Sus scrofa DPYSL2 (Dihydropyrimidinase-related protein 2)

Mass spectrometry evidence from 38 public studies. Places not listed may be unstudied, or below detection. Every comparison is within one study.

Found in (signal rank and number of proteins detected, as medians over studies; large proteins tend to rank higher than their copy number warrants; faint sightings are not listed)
• cerebral cortex: no. 5 of 4600 (1 study)
• caudate nucleus: no. 8 of 5100 (1 study)
• breast: no. 19 of 2200 (1 study)
• cerebral cortex: no. 3 of 44 (1 study)
• pituitary gland: no. 58 of 6400 (1 study)
• lung: no. 69 of 4600 (1 study)
• lung lower lobe: no. 60 of 3200 (1 study)
• lung: no. 80 of 4200 (2 studies, 58 to 100)
• lung upper lobe: no. 67 of 2900 (1 study)
• right atrium: no. 100 of 5200 (1 study)
• left ventricle: no. 100 of 5000 (1 study)
• endometrium: no. 110 of 5100 (1 study)
• airway leukocytes: no. 85 of 2400 (1 study)
• left atrium: no. 130 of 5200 (1 study)
• right ventricle: no. 160 of 5000 (1 study)
• jejunum (Sus scrofa domesticus with Porcine epidemic diarrhea virus): no. 85 of 1300 (1 study)
• small intestine submucosa: no. 130 of 1300 (1 study)
• jejunum: no. 130 of 1300 (1 study)
• granulosa cells: no. 230 of 3700 (2 studies, 170 to 280)
• peripheral blood mononuclear cells: no. 210 of 2800 (1 study)
• artery: no. 190 of 2100 (1 study)
• longissimus dorsi muscle: no. 320 of 5100 (1 study)
• heart: no. 260 of 2400 (1 study)
• heart: no. 210 of 1400 (1 study)
• heart left ventricle: no. 310 of 2400 (2 studies, 290 to 330)
• vocal fold: no. 270 of 1600 (1 study)
• distal colon: no. 400 of 3200 (1 study)
• anterior pituitary cells: no. 690 of 6400 (1 study)
• pancreas: no. 780 of 6500 (2 studies, 720 to 850)
• kidney: no. 650 of 3300 (1 study)
• cecum: no. 680 of 3500 (1 study)
• articular cartilage: no. 270 of 520 (1 study)
• IPEC-J2 cells: no. 560 of 2000 (1 study)
• glomerulus: no. 500 of 1400 (1 study)
• proximal colon: no. 810 of 3500 (1 study)
• pancreatic ductal organoids: no. 1300 of 8300 (1 study)
• fermented sausage (Sus scrofa with Lactococcus lactis): no. 620 of 1900 (1 study)
• ileum: no. 850 of 3300 (1 study)
• skeletal muscle: no. 860 of 3000 (1 study)
• stomach pylorus: no. 910 of 3000 (1 study)
• liver: no. 1000 of 3700 (2 studies, 780 to 1300)
• cerebrospinal fluid: no. 480 of 740 (1 study)
• duodenum: no. 1100 of 3500 (1 study)
• jejunum: no. 1100 of 3500 (1 study)
• IPEC-J2 cells (Sus scrofa with Salmonella enterica): no. 930 of 2100 (1 study)

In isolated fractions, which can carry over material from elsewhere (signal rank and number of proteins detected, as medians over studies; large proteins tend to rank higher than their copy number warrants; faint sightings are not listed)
• breast, decellularized extracellular matrix: no. 63 of 1300 (1 study)
• stomach, decellularized extracellular matrix: no. 64 of 660 (1 study)
• heart, extracellular matrix: no. 69 of 530 (1 study)
• artery, decellularized extracellular matrix: no. 220 of 2400 (1 study)
• small intestine, decellularized extracellular matrix: no. 79 of 320 (1 study)
• small intestine, extracellular matrix: no. 180 of 700 (1 study)
• kidney, cytosol: no. 320 of 1600 (1 study)
• liver, microsomes: no. 470 of 1600 (1 study)

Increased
• 360 days vs 60 days of age — backfat of Ningxiang barrow pigs — 1.4× (n=3)
• Duchenne muscular dystrophy model (DMD exon 52 deletion) vs wild type — skeletal muscle (tibialis cranialis) of 3.5-month-old pigs — 1.7× (n=3)

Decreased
• 6 months vs 0 months old, large-body Lijiang pigs — longissimus dorsi muscle of large-body Lijiang pigs — 2.5× (n=3)
• 6 months vs 0 months old, small-body Lijiang pigs — longissimus dorsi muscle of small-body Lijiang pigs — 2.7× (n=3)